Gallus gallus ACOT13 4HBT domain-containing protein

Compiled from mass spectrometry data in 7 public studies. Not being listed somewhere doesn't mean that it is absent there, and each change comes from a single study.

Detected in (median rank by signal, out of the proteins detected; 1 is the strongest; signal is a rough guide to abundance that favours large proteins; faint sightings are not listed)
liver [rank 600 of 5300 (1 study)]
midbrain [rank 2000 of 5800 (1 study)]
DT40 cells [rank 1900 of 5100 (2 studies, 1500 to 2200)]
brain [rank 2400 of 6300 (1 study)]
chondrogenic micromass culture [rank 3000 of 5900 (1 study)]

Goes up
day 15 vs day 1 of chondrogenic culture, in chondrogenic micromass cultures from chicken embryonic limb bud chondroprogenitor cells: 2.4x (n=3)
day 6 vs day 1 of chondrogenic culture, in chondrogenic micromass cultures from chicken embryonic limb bud chondroprogenitor cells: 1.6x (n=3)

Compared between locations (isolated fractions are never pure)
migrasomes (trypsin) vs cell body, in Gallus gallus embryo cells: 1.4x higher (n=2)